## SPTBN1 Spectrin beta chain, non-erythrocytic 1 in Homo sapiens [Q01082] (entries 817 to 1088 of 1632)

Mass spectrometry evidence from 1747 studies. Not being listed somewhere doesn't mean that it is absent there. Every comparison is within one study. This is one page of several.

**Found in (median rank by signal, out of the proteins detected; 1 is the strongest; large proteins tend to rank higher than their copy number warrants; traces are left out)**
skeletal muscle fibers | #660 of 2300 (6 studies, 250 to 1100)
arterial media | #360 of 670 (1 study)
leukemic stem/progenitor cells | #1200 of 7800 (1 study)
THP-1 cells (Homo sapiens with Semliki Forest virus) | #980 of 4900 (1 study)
carotid artery | #660 of 2200 (1 study)
placenta | #560 of 1600 (3 studies, 130 to 660)
epithelial cells | #760 of 2900 (1 study)
double-positive cells | #1100 of 5800 (1 study)
cerebrospinal fluid | #460 of 1000 (3 studies, 340 to 730)
vertebral bone marrow | #400 of 760 (1 study)
surgical drain fluid | #600 of 1700 (1 study)
colon cancer cells | #1100 of 6100 (1 study)
drain fluid | #560 of 1500 (1 study)
gingival crevicular fluid (Homo sapiens with microbial community) | #730 of 2500 (1 study)
SCC-25 cells | #840 of 3300 (1 study)
gingival epithelial cells | #500 of 1100 (1 study)
gingival crevicular fluid | #440 of 880 (1 study)
NIH:OVCAR-3 cells | #1100 of 4900 (1 study)
HEK293T cells (Homo sapiens with Human immunodeficiency virus 1) | #420 of 800 (1 study)
H1688 cells | #700 of 2200 (1 study)
duodenum | #560 of 1300 (2 studies, 420 to 680)
skeletal muscle | #710 of 2100 (16 studies, middle half 440 to 840)
follicular fluid | #490 of 980 (1 study)
OV231 cells | #1300 of 7200 (1 study)
MNT-1 cells | #1200 of 5800 (2 studies, 620 to 1800)
blastocyst | #1200 of 5800 (1 study)
MEG-01 cells | #1400 of 7300 (2 studies, 930 to 1800)
monocyte-derived macrophages | #1100 of 5000 (6 studies, 91 to 4000)
abdominal aorta | #400 of 600 (1 study)
22Rv1 cells | #1200 of 5100 (9 studies, middle half 490 to 1600)
premotor cortex | #1000 of 3700 (1 study)
T47D cells | #1100 of 4300 (8 studies, middle half 280 to 1400)
bronchoalveolar lavage fluid | #990 of 3300 (2 studies, 370 to 1600)
soleus muscle | #1200 of 4700 (2 studies, 920 to 1500)
MOLM-13 cells | #1200 of 4800 (4 studies, 260 to 1600)
rectal cancer | #1100 of 4000 (1 study)
SaOS-2 cells | #1300 of 5400 (2 studies, 780 to 1900)
cervical squamous cell carcinoma cells | #1400 of 6300 (1 study)
gingiva | #680 of 1400 (1 study)
THP-1 cells (Homo sapiens with Mycobacterium marinum) | #1000 of 3100 (1 study)
SK-N-BE(2)-C cells | #1200 of 4700 (1 study)
OVSAHO cells | #1300 of 5000 (1 study)
bone marrow | #1200 of 3800 (2 studies, 1100 to 1200)
nasal secretions | #720 of 1400 (1 study)
hTERT-BJ-5ta fibroblasts | #940 of 2300 (1 study)
skin organoid epidermis | #1700 of 7100 (1 study)
HCT-15 cells | #1500 of 5900 (2 studies, 560 to 2500)
urine | #980 of 2500 (2 studies, 860 to 1100)
HEL cells | #1500 of 5500 (1 study)
OCI-AML2 cells | #1500 of 5200 (2 studies, 630 to 2300)
NCI-H292 cells | #920 of 2000 (1 study)
sputum | #1000 of 2600 (1 study)
monocytes | #1100 of 3000 (3 studies, 330 to 1200)
iPSC-derived macrophages | #1300 of 3700 (3 studies, 800 to 1600)
THP-1 macrophages | #1500 of 5200 (8 studies, middle half 960 to 2400)
HCC1937 cells | #1400 of 4100 (1 study)
tear fluid | #1200 of 3100 (4 studies, 580 to 2000)
type 2 skeletal muscle fibers | #930 of 1900 (1 study)
diffuse intrinsic pontine glioma cells | #1100 of 2600 (1 study)
type 1 skeletal muscle fibers | #970 of 1900 (1 study)
LNCaP cells | #1800 of 6600 (3 studies, 610 to 2700)
LN-18 cells | #1100 of 2300 (1 study)
blood serum | #840 of 1300 (1 study)
HepaRG cells | #1100 of 2200 (3 studies, 110 to 1200)
MDA-MB-415 cells | #1500 of 4000 (1 study)
imBMEP-A cells | #1400 of 3500 (1 study)
prostate tumor orthograft (Homo sapiens with Mus musculus) | #1300 of 3000 (1 study)
sperm | #1800 of 5000 (5 studies, 160 to 2700)
OCI-AML3 cells | #1700 of 4100 (3 studies, 900 to 2100)
lymphoma cell lines | #2600 of 9100 (1 study)
macrophages | #1700 of 3600 (2 studies, 1100 to 2300)
germinal vesicle oocytes | #2200 of 6000 (1 study)
circulating osteoprogenitor cells | #1600 of 2900 (1 study)
OE19 cells | #1700 of 3200 (1 study)
2-cell embryo | #2400 of 6100 (1 study)
HEK293A cells | #2000 of 4400 (1 study)
ES-2 cells | #2200 of 4800 (1 study)
BT12 cells | #1600 of 2400 (1 study)
OCI cells | #1800 of 2900 (1 study)
intermediate monocytes | #2200 of 4100 (1 study)
tumor-associated macrophages | #2400 of 4700 (2 studies, 1100 to 3700)
stratum corneum | #2100 of 3500 (1 study)
microglia | #3300 of 7200 (1 study)
intracellular in epithelial cells (Pseudomonas aeruginosa with Homo sapiens) | #2600 of 4200 (1 study)
MV4-11 cells | #4200 of 8400 (2 studies, 2100 to 6400)

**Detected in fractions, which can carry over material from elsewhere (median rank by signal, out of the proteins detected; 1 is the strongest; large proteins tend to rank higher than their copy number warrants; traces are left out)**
cerebral cortex, synaptoneurosomes | #2 of 5400 (1 study)
angular gyrus, sarkosyl-insoluble fraction | #4 of 7500 (1 study)
angular gyrus, Sarkosyl-soluble fraction | #4 of 4000 (1 study)
H522 cells, culture medium | #3 of 1300 (1 study)
Huh7 cells, nucleus | #7 of 4200 (1 study)
spinal cord, synaptoneurosomes | #10 of 5500 (1 study)
HepG2 cells, mitochondria | #7 of 1700 (1 study)
H1975 cells, culture medium | #6 of 1200 (1 study)
Huh7 cells, cytoplasm | #18 of 5700 (1 study)
brain, sarkosyl-insoluble fraction | #12 of 2500 (1 study)
cerebral cortex, microvessels | #19 of 6100 (1 study)
fibroblasts, nucleus (Homo sapiens with Murine respirovirus) | #22 of 6600 (1 study)
fibroblasts, nucleus | #22 of 6600 (1 study)
white matter, extracellular vesicles | #16 of 3500 (1 study)
retinal pigment epithelium, mitochondria-enriched fraction | #18 of 4100 (1 study)
metastatic melanoma tissue, extracellular vesicles | #22 of 6000 (1 study)
substantia nigra pars compacta, neuromelanin granules | #10 of 1200 (1 study)
Caco-2 cells, membranes | #15 of 2600 (1 study)
hippocampus, RIPA buffer extract | #19 of 4200 (1 study)
H2228 cells, culture medium | #11 of 1300 (1 study)
DiFi cells, extracellular nanoparticles | #11 of 1300 (1 study)
PC-3 cells, membranes | #21 of 4600 (1 study)
Huh7 cells, culture medium | #12 of 1400 (1 study)
U2OS cells, microtubule-enriched residue | #17 of 2800 (1 study)
RPE1 cells, chromatin | #22 of 4600 (1 study)
MDA-MB-231 cells, sheddome supernatant | #15 of 2100 (1 study)
H1650 cells, culture medium | #9 of 730 (1 study)
brain microvessels, microvessels | #14 of 1600 (1 study)
gastric mucus, mucus | #11 of 970 (1 study)
U2OS cells, mitochondria | #17 of 2100 (1 study)
cerebral cortex, insoluble fraction | #13 of 1200 (1 study)
fibroblasts, organelles (Homo sapiens with Murine respirovirus) | #31 of 6700 (1 study)
prefrontal cortex, small extracellular vesicles | #9 of 510 (1 study)
lens, urea-insoluble fraction | #8 of 400 (1 study)
fibroblasts, organelles | #33 of 6700 (1 study)
colorectal cancer cell lines, culture medium | #26 of 4100 (1 study)
glomerulus, cellular fraction | #21 of 2300 (1 study)
NCI-H358 cells in decellularized lung scaffold, extracellular matrix extract (Homo sapiens with Rattus norvegicus) | #24 of 3000 (1 study)
SH-SY5Y cells, mitochondria | #24 of 3000 (1 study)
Ewing sarcoma xenograft tumors, plasma membrane (Homo sapiens with Mus musculus) | #19 of 1800 (1 study)
frontal cortex, aggregate-depleted supernatant | #19 of 1500 (1 study)
Brodmann area 39 cortex, sarkosyl-insoluble fraction | #17 of 1200 (1 study)
keratinocytes, integrin adhesion complexes | #20 of 1500 (1 study)
adipocytes, mitochondria | #24 of 2000 (1 study)
frontal cortex, high-speed pellet | #19 of 1100 (1 study)
HAP1 cells, nucleus | #29 of 2400 (1 study)
skin, cellular extract | #24 of 1500 (1 study)
K562 cells, lysosomal insoluble fraction | #39 of 3600 (1 study)
liver, low-speed pellet | #40 of 3600 (1 study)
HNSCC cell lines, culture medium | #37 of 3000 (1 study)
HPDE cells, culture medium | #30 of 2000 (1 study)
retina, RIPA buffer extract | #47 of 4600 (1 study)
LS1034 cells, culture medium | #53 of 5700 (1 study)
hippocampus, lysis buffer extract | #47 of 4300 (1 study)
omentum, extracellular matrix | #20 of 730 (1 study)
DiFi cells, supermeres | #25 of 1100 (2 studies, 6 to 44)
spinal cord, insoluble fraction | #20 of 690 (1 study)
myotubes, culture medium | #38 of 2500 (1 study)
frontal cortex, extracellular matrix | #23 of 900 (1 study)
Jurkat cells, extracellular vesicles | #42 of 3100 (2 studies, 14 to 71)
placenta, extracellular matrix | #26 of 1100 (1 study)
MDA-MB-231 cells, culture medium | #41 of 2700 (3 studies, 38 to 430)
lung cancer cell lines, culture medium | #52 of 4100 (1 study)
A549 cells, early endosomes (Homo sapiens with Influenza A virus) | #71 of 7400 (1 study)
brain, total lysate | #28 of 1100 (1 study)
REH cells, nucleus | #33 of 1400 (1 study)
prefrontal cortex, large extracellular vesicles | #29 of 1100 (1 study)
kidney tubulointerstitium, cellular fraction | #40 of 2000 (1 study)
parietal cortex, extracellular matrix | #22 of 590 (1 study)
subventricular zone, extracellular matrix | #24 of 700 (1 study)
cancer-associated fibroblasts, culture medium | #60 of 4100 (1 study)
RPE-1 cells, cell-derived extracellular matrix | #34 of 1200 (1 study)
AsPC-1 cells, culture medium | #36 of 1300 (1 study)
fibroblasts, cytosol | #81 of 6100 (1 study)
HEK293 cells, chromatin | #70 of 4500 (1 study)
Caco-2 cells, extracellular vesicles | #45 of 1700 (1 study)
fetal cortex cerebroids, insoluble extracellular matrix fraction | #56 of 2500 (1 study)
IMR-90 cells, lysosomes | #42 of 1300 (1 study)
MDA-MB-468 cells, culture medium | #59 of 2400 (1 study)
iPSC-derived cortical neurons, insoluble fraction | #69 of 3200 (1 study)
fibroblasts, cytosol (Homo sapiens with Murine respirovirus) | #95 of 5900 (1 study)
KM12L4a cells, culture medium | #67 of 2700 (1 study)
HEK293T cells, FUS droplets | #65 of 2400 (1 study)
appendix, lysosome-enriched fraction | #63 of 2100 (1 study)
aortic valve, extracellular vesicles | #42 of 900 (1 study)
cerebral cortex, synaptosomes | #42 of 840 (1 study)
iPSC-derived astrocytes, culture medium | #86 of 3100 (1 study)
dermis, salt-extractable matrix | #39 of 640 (1 study)
H1703 cells, culture medium | #51 of 1100 (1 study)
aorta, heparin cation exchange peak | #68 of 1900 (1 study)
SW1573 cells, culture medium | #49 of 970 (1 study)
Jurkat cells, nucleus | #69 of 1900 (1 study)
U2OS cells, chromatin | #96 of 3600 (2 studies, 66 to 130)
PANC-1 cells, culture medium | #64 of 1600 (3 studies, 52 to 300)
pancreatic cancer cell lines, nucleus | #85 of 2800 (1 study)
RL95-2 cells, extracellular vesicles | #61 of 1400 (1 study)
pancreatic cancer cells, culture medium | #59 of 1300 (1 study)
fibroblasts, mitochondria | #80 of 2300 (1 study)
HEK293 cells, nucleus | #58 of 1200 (1 study)
endothelial cell-pericyte junctions, cell-cell junctions | #42 of 630 (1 study)
HL-60 cells, nucleus | #61 of 1300 (1 study)
kidney tubulointerstitium, extracellular matrix-enriched fraction | #66 of 1500 (1 study)
NBL-S cells, plasma membrane | #120 of 4800 (1 study)
Expi293F cells, extracellular vesicles | #90 of 2900 (1 study)
kidney organoids, cellular fraction | #110 of 4100 (1 study)
NCI-H2081 cells, culture medium | #64 of 1400 (1 study)
K562 cells, lysosomes | #110 of 3700 (1 study)
retina, lysis buffer extract | #120 of 4400 (1 study)
HT-29 cells, culture medium | #85 of 2200 (1 study)
trophectoderm stem cells, nanovesicles | #84 of 2100 (1 study)
kidney organoids, extracellular matrix | #110 of 3500 (1 study)
glomerulus, extracellular matrix-enriched fraction | #61 of 1100 (1 study)
hippocampus, extracellular vesicles | #56 of 870 (1 study)
HUVEC, culture medium | #110 of 3100 (1 study)
COLO 205 cells, extracellular vesicles | #91 of 2100 (1 study)
glioblastoma cells, mitochondria-associated membranes | #170 of 7500 (1 study)
pancreatic cancer stem cells, culture medium | #76 of 1400 (1 study)
leukocyte- and platelet-rich fibrin, culture medium | #62 of 900 (1 study)
breast adipose tissue, extracellular vesicles | #99 of 2300 (1 study)
HEK293 cells, Sarkosyl-soluble fraction | #120 of 3300 (1 study)
pancreatic cancer cell lines, culture medium | #120 of 2900 (2 studies, 32 to 200)
prefrontal cortex, extracellular matrix | #40 of 350 (1 study)
adipocytes, culture medium | #89 of 1600 (1 study)
PC-3 cells, extracellular vesicles | #140 of 3600 (1 study)
glioblastoma cells, culture medium | #110 of 2300 (2 studies, 54 to 170)
HBEC34-KT cells, culture medium | #86 of 1400 (1 study)
WI-26 fibroblasts, culture medium | #100 of 2000 (1 study)
hippocampus, extracellular matrix | #52 of 500 (1 study)
Caco-2 cells, culture medium | #110 of 2100 (2 studies, 27 to 190)
pancreatic ductal adenocarcinoma cells, secretome | #130 of 3100 (1 study)
iPSC-derived cardiac fibroblast matrix, decellularized extracellular matrix | #180 of 5700 (1 study)
cerebellum, extracellular matrix | #47 of 390 (1 study)
brain, extracellular vesicles | #120 of 2400 (2 studies, 70 to 160)
MCF-7 cells, extracellular vesicles | #110 of 2100 (3 studies, 68 to 370)
KG-1a cells, SMA-resistant membranes | #120 of 2700 (1 study)
caudate nucleus, extracellular vesicles | #70 of 840 (1 study)
stomach, ultrafiltrate below 10 kDa | #100 of 1700 (1 study)
cerebrospinal fluid, extracellular vesicles | #53 of 470 (1 study)
PANC-1 cells, extracellular vesicles | #120 of 2500 (1 study)
frontal cortex, sarkosyl-insoluble fraction | #94 of 1400 (2 studies, 6 to 180)
carotid atherosclerotic plaque, extracellular vesicles | #76 of 900 (1 study)
brain white matter, myelin | #170 of 4600 (1 study)
vascular smooth muscle cells, extracellular matrix | #56 of 480 (1 study)
BEAS-2B cells, nucleus | #150 of 3600 (1 study)
iPSC-derived motor neurons, synaptosomes | #150 of 3300 (1 study)
fetal cortex cerebroids, soluble ECM fraction | #140 of 2800 (1 study)
bronchial epithelial cells, mucus | #160 of 4000 (1 study)
pancreatic cancer cell lines, cell surface | #160 of 3600 (1 study)
A549 cells, culture medium | #140 of 2900 (2 studies, 50 to 230)
podocytes, integrin adhesion complexes | #47 of 320 (1 study)
iPSC-derived astrocytes, extracellular vesicles | #160 of 3600 (1 study)
Jurkat cells, SMA-resistant membranes | #100 of 1500 (1 study)
dental pulp stem cells, culture medium | #130 of 2300 (1 study)
HEK293 cells, mitochondria | #150 of 2900 (7 studies, 27 to 630)
iPSC-derived astrocytes, extracellular vesicles (Homo sapiens with JC polyomavirus) | #160 of 3600 (1 study)
breast fibroblasts, extracellular vesicles | #93 of 1100 (1 study)
nasal epithelial cells, mucus | #170 of 4000 (1 study)
pancreatic stellate cells, culture medium | #130 of 2100 (1 study)
plasma cells, cell surface | #170 of 3500 (1 study)
prefrontal cortex, extracellular vesicles | #81 of 820 (1 study)
K562 cells, mitochondria | #160 of 3100 (1 study)
cerebral cortex, sarkosyl-insoluble fraction | #120 of 1800 (1 study)
engineered vascular tissue, soluble extract | #260 of 8100 (1 study)
endothelial cells, soluble fraction | #67 of 530 (1 study)
skin, soluble ECM extract | #78 of 700 (1 study)
COLO 205 cells, culture medium | #140 of 2200 (1 study)
HT-29 cells, extracellular vesicles | #140 of 2300 (1 study)
cingulate gyrus, sarkosyl-insoluble fraction | #99 of 1100 (1 study)
brain microvascular endothelial cells, culture medium | #120 of 1700 (1 study)
SW480 cells, extracellular vesicles | #120 of 1600 (2 studies, 99 to 150)
hemodialysis filter membrane eluate, eluate | #100 of 1000 (1 study)
MDA-MB-231 cells, cell surface | #67 of 450 (1 study)
stem cells from human exfoliated deciduous teeth, culture medium | #150 of 2100 (1 study)
MCF7 cells, membrane and organelle fraction | #140 of 1800 (1 study)
HCA2 fibroblasts, cytosol | #57 of 300 (1 study)
PNT2 cells, membranes | #180 of 3000 (1 study)
lung microvascular endothelial cells, culture medium | #57 of 300 (1 study)
aorta, anion exchange late peak | #110 of 1200 (1 study)
blood vessel organoids, secretome | #75 of 510 (1 study)
SUP-B15 cells, cell surface | #160 of 2300 (1 study)
fetal cortex cerebroids, cellular CHAPS-soluble fraction | #180 of 2700 (1 study)
CD8+ T cells, extracellular vesicles | #83 of 580 (1 study)
regulatory T cells, extracellular vesicles | #100 of 840 (1 study)
OMM2.5 cells, extracellular vesicles | #140 of 1600 (1 study)
cancer-associated myofibroblasts, culture medium | #110 of 1000 (1 study)
brain, extracellular matrix | #120 of 1200 (1 study)
bronchial epithelial cells, apical secretome | #81 of 500 (1 study)